**Saccharomyces cerevisiae YNL194C Uncharacterized plasma membrane protein YNL194C**

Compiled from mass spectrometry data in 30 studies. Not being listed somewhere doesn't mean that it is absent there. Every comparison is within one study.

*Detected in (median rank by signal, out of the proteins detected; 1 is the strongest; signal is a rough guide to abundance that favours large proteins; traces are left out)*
- meiotic cells [rank 980 of 2600 (1 study)]
- cultured cells [rank 1500 of 3600 (21 studies, middle half 1200 to 2200)]
- colonies [rank 1200 of 2500 (1 study)]

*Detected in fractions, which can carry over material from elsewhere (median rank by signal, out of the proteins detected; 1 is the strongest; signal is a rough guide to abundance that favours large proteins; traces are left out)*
- cultured cells, mitochondria [rank 710 of 4100 (1 study)]

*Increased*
- 42 °C for 30 min vs 25 °C [Saccharomyces cerevisiae cultures (total lysate)]: 6.6-fold (n=3)
- 42 °C for 60 min vs 25 °C, wild type [Saccharomyces cerevisiae cells]: quantified only in WT pellet 42C (n=3)
- 37 °C for 60 min vs 25 °C, wild type [Saccharomyces cerevisiae cells]: quantified only in WT pellet 37C (n=3)
- 42 °C for 30 min vs 25 °C, control strain [Saccharomyces cerevisiae anchor-away strain cells]: 2.7-fold (n=3)
- 5 h vs 0 h in sporulation medium [diploid SK1 budding yeast cells]: 2-fold (n=3)
- 10 h vs 0 h in sporulation medium [diploid SK1 budding yeast cells]: 2.6-fold (n=3)
- 2 h glycerol at 37°C vs glucose, wild type [Saccharomyces cerevisiae BY4741 cells]: 25-fold (n=4)
- oleate vs glucose as carbon source [whole cells of Saccharomyces cerevisiae strain BY4741]: 1.6-fold (n=4)
- glucose starvation in SC medium for 20 h vs exponential growth in glucose medium [haploid Saccharomyces cerevisiae cells grown in SCD medium]: 8.6-fold (n=4)
- prior heat shock vs no heat shock, 1 h glucose starvation [haploid Saccharomyces cerevisiae cells grown in SCD medium]: 7.9-fold (n=4)
- prior heat shock vs no heat shock, 20 h glucose starvation [haploid Saccharomyces cerevisiae cells grown in SCD medium]: 3.5-fold (n=4)
- prior heat shock vs no heat shock, 1 h glucose starvation with antimycin A [haploid Saccharomyces cerevisiae cells grown in SCD medium]: 5.2-fold (n=4)
- prior heat shock vs no heat shock, 20 h glucose starvation with antimycin A [haploid Saccharomyces cerevisiae cells grown in SCD medium]: 10-fold (n=4)
- 37 °C vs 23 °C in wild type [mitochondria isolated from Saccharomyces cerevisiae YPH499 cells]: 2.3-fold (n=4)

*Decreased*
- nitrogen limitation (C/N 30) vs carbon limitation [Saccharomyces cerevisiae chemostat cultures at dilution rate 0.2 per hour]: 4.3-fold (n=2)
- nitrogen limitation (C/N 50) vs carbon limitation [Saccharomyces cerevisiae chemostat cultures at dilution rate 0.2 per hour]: 2.6-fold (n=2)
- nitrogen limitation (C/N 115) vs carbon limitation [Saccharomyces cerevisiae chemostat cultures at dilution rate 0.2 per hour]: 3-fold (n=2)
- Hsf1 depletion with Msn2/Msn4 deletion vs wild type, at 42 °C for 60 min [Saccharomyces cerevisiae cells]: quantified only in WT pellet 42C (n=3)
- Hsf1 depletion with Msn2/Msn4 deletion vs control strain, at 25 °C [Saccharomyces cerevisiae anchor-away strain cells]: quantified only in Control 25C (n=3)
- Hsf1 depletion with Msn2/Msn4 deletion vs control strain, at 37 °C for 30 min [Saccharomyces cerevisiae anchor-away strain cells]: quantified only in Control 37C (n=3)
- Hsf1 depletion with Msn2/Msn4 deletion vs control strain, at 42 °C for 30 min [Saccharomyces cerevisiae anchor-away strain cells]: quantified only in Control 42C (n=3)
- pho81 deletion vs wild type, both under phosphate starvation [Saccharomyces cerevisiae W303-derived yeast cells]: 2.7-fold (n=3)
- atg13 pho81 double deletion vs wild type, both under phosphate starvation [Saccharomyces cerevisiae W303-derived yeast cells]: 2.6-fold (n=3)
- atg13 deletion vs wild type, both under nitrogen starvation [Saccharomyces cerevisiae W303-derived yeast cells]: 2.7-fold (n=3)
- atg13 pho81 double deletion vs wild type, both under nitrogen starvation [Saccharomyces cerevisiae W303-derived yeast cells]: 3.2-fold (n=3)
- antimycin A vs no antimycin A, 20 h glucose starvation [haploid Saccharomyces cerevisiae cells grown in SCD medium]: 35-fold (n=4)

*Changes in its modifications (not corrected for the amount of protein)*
- S233 phosphorylation (P40169): starvation vs exponential growth [Saccharomyces cerevisiae BY4741 cells]: 23-fold higher (n=2)
- T235 phosphorylation (P40169): starvation vs exponential growth [Saccharomyces cerevisiae BY4741 cells]: 22-fold higher (n=2)
- T237 phosphorylation (P40169): nitrogen starvation vs exponential growth, wild type [Saccharomyces cerevisiae wild-type cells grown in synthetic dextrose complete medium]: 2.8-fold higher (n=6)
- T277 phosphorylation (P40169): PKA inhibitor vs untreated, in exponential growth [Saccharomyces cerevisiae cells grown in SD medium]: 12-fold higher (n=3)
- T277 phosphorylation (P40169): 8 days of starvation vs exponential growth, both untreated [Saccharomyces cerevisiae cells grown in SD medium]: 10-fold higher (n=3)
- T277 phosphorylation (P40169): heat shock vs exponential growth, both untreated [Saccharomyces cerevisiae cells grown in SD medium]: 3.6-fold higher (n=3)
- T293 phosphorylation (P40169): 8 days of starvation vs exponential growth, both untreated [Saccharomyces cerevisiae cells grown in SD medium]: quantified only in day 8 untreated (n=3)